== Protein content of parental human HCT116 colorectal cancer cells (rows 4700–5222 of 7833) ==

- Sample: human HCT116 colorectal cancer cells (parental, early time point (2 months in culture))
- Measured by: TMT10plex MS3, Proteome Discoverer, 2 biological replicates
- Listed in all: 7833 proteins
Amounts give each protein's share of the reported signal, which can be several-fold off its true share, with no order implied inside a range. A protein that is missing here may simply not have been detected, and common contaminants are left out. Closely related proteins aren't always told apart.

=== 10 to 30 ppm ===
AACS; ABHD6; ACAA2; ACAD11; ACP2; ACY1; ADGRG6; ADNP2; AFAP1; AFTPH; AGO1; AGPAT1; AIDA; AIF1L; ALKBH4; ANAPC10; ANKRD11; ANKRD40; ANKRD54.
ANO1; AP1AR; AP1G2; AP1S1; APBB2; APC; APOBEC3B; ARFRP1; ARHGAP21; ARHGEF11; ARHGEF18; ARL6IP1; ARMC9; ARMCX3; ARMH3; ASF1A; ASF1B; ATP13A3; ATP6AP1.
ATPAF1; ATPAF2; ATRN; BAD; BAG1; BCAS3; BCKDHA; BCKDHB; BCKDK; BCL2L1; BCL2L12; BCL7B; BCL7C; BDH1; BEND3; BRF1; BRPF1; BRSK2; BSDC1.
BTBD2; C14orf119; CAMK2G; CAMLG; CARMIL2; CBX2; CCDC91; CCDC97; CCNL1; CD99; CDA; CDC42BPG; CDC42EP1; CDIPT; CDK11A; CDK8; CENPB; CENPC; CENPE.
CENPU; CEP135; CEP192; CEP78; CEP95; CHCHD5; CHD3; CIR1; CISD3; CLASRP; CLDN4; CLDND1; CMIP; CMTM6; CNOT7; COL12A1; COL6A1; COL6A2; COMMD10.
COMMD2; COMMD6; COQ5; COQ7; COQ8B; COX19; COX20; COX7A2; CPPED1; CREB1; CRIP2; CRIPT; CRTC2; CRYBG3; CTDNEP1; CTSC; CTU1; CUTA; CXorf38.
CYB5A; CYB5R4; DAGLB; DAXX; DCAF15; DCAKD; DCP2; DCTD; DCUN1D3; DDR1; DDRGK1; DENND10P1; DENND5B; DHRS3; DIS3L; DMXL1; DNAJB2; DNAJC17; DNAL1.
DNPH1; DOK1; DPAGT1; DPM3; DPY19L1; DSC2; DTL; DTNBP1; DUSP11; DUSP12; DYNC2I2; DYRK1A; EDEM3; EGFL7; EIF4EBP2; ELMO3; ELP6; EMC3; ENDOG.
ENPP4; EPB41L1; ERCC1; ERCC4; ESS2; EXD2; EXOC6; EXOG; FAIM; FAM111A; FAM133B; FAM210A; FAM241B; FAM32A; FAM83B; FAM83F; FARP2; FASTKD5; FBXO11.
FBXO38; FBXW11; FCF1; FGD4; FHL1; FN3KRP; FOSL1; FOXJ3; FPGS; FPGT; FUNDC2; GATC; GDAP2; GEMIN6; GGPS1; GHDC; GLB1; GLCE; GLRX.
GLT8D1; GMEB1; GPR108; GRHL2; GSTCD; GSTT2; GTF2A1; GTF2E1; GTF2H3; GTPBP3; GUK1; H6PD; HAUS7; HDHD3; HELZ2; HEMK2; HID1; HIRA; HMGN3.
IAH1; IFI30; IFITM3; ING1; INPP1; IQGAP2; IRF6; ISG20L2; JAGN1; JTB; JUNB; KANSL2; KCTD10; KDM4A; KIF13B; KIF5A; KLC4; L3MBTL2; LAMP2.
LENG1; LIG4; LRRC8A; LSM1; LYRM7; MAD2L2; MAGED1; MALSU1; MAOA; MAP3K20; MAP3K4; MAPRE3; MARVELD2; MBD1; MCFD2; MCRS1; MDK; MEAK7; MED10.
MED22; MED6; MEF2D; METTL1; MGAT2; MICA; MICU2; MIDEAS; MIF4GD; MIOS; MLKL; MMGT1; MND1; MPG; MRPL23; MRPL34; MRPL55; MST1R; MT-ATP6.
MTIF3; MTMR14; MTMR3; MTMR9; MYD88; MYO19; MYO5C; NABP1; NANP; NARF; NAXD; NBEAL2; NCAPH2; NCK2; NCKIPSD; NDRG2; NDUFA13; NDUFAF3; NDUFB4.
NDUFB8; NEDD4; NGRN; NHSL3; NKAP; NLRP7; NOL12; NOTCH2; NPAT; NR2C2; NR2C2AP; NSD1; NTHL1; NUBPL; NUP42; NXT1; ODF2; OPTN; OVCA2.
OXR1; PAAT; PARL; PARP12; PARVB; PCCA; PCCB; PCGF2; PCGF6; PDCD4; PDK2; PEAK1; PEG10; PFKFB3; PGGT1B; PHACTR4; PHC3; PHF10; PHF8.
PHKA1; PHLDB1; PIK3CB; PIK3R2; PLEKHA1; PLEKHF2; PLEKHG3; PLEKHM2; PLEKHO2; PLP2; PLSCR1; POLE2; POLR2M; POMK; PPM1D; PPM1F; PRAF2; PRAG1; PRKRIP1.
PRNP; PTAR1; PTEN; PTP4A1; PTPMT1; PTPRF; PTRH1; PTS; PTTG1; PUS3; PUS7L; PYGO2; QKI; RAB3D; RAB8B; RABGAP1L; RAC2; RAD51; RAD51C.
RAI1; RANBP10; RANBP6; RASA2; RASAL2; RCE1; RCOR3; RELL1; RETREG3; REXO1; RHOBTB3; RILPL1; RMI1; RNF123; RNF141; ROR2; RPL26; RPL36AL; RPP25L.
RPS29; RTN4IP1; RXRB; SAMD9; SASS6; SAV1; SC5D; SCAMP2; SCFD2; SEL1L3; SERINC1; SEZ6L2; SFXN4; SH3RF1; SHARPIN; SIN3B; SINHCAF; SIRT3; SIRT6.
SIRT7; SLC12A7; SLC25A29; SLC27A6; SLC30A7; SLC35A1; SLC35A2; SLC35E1; SLC5A6; SLFN5; SMAD5; SMIM12; SMIM26; SMTN; SMYD4; SNRPD1; SNX8; SORL1; SORT1.
SOS1; SOWAHC; SPG7; SPINDOC; SPPL2A; STAT2; STAT6; STK35; STK38L; STX10; STX17; STX2; SUDS3; SUMF1; SUMO2; SUPT4H1; SVIP; TAF5; TAF9.
TAGLN; TANC2; TBC1D17; TBC1D22A; TBC1D23; TBCEL; TEX2; TGFB1; THNSL1; TIFA; TIMM17A; TJP3; TLK1; TMED3; TMED8; TMEM11; TMEM205; TMEM223; TMEM237.
TMEM263; TMEM41A; TMEM63B; TMEM65; TNFRSF12A; TNIP1; TNKS2; TNS3; TOM1L2; TP53I3; TPP1; TRABD; TRAPPC2L; TRAPPC9; TRIM11; TRIM5; TRIM59; TRIT1; TRNAU1AP.
TRPC4AP; TSC1; TSPAN14; TTC17; TTC9C; TUBA1A; TUBB3; TWSG1; TXN2; TXNDC9; TYW3; UAP1L1; UBAP1; UBASH3B; UCKL1; UGT8; UHRF2; UQCC1; UQCC2.
UQCC3; USP25; USP6NL; VMA12; VMA22; VPS52; VPS72; WASF1; WASH2P; WDR4; WDR41; WDR62; WDR89; WIPI2; XIAP; XXYLT1; YEATS4; YIPF5; YIPF6.
ZDHHC17; ZFAND3; ZFX; ZFYVE21; ZNF384; ZNF460; ZNF580; ZNF629; ZNF768; ZNF830.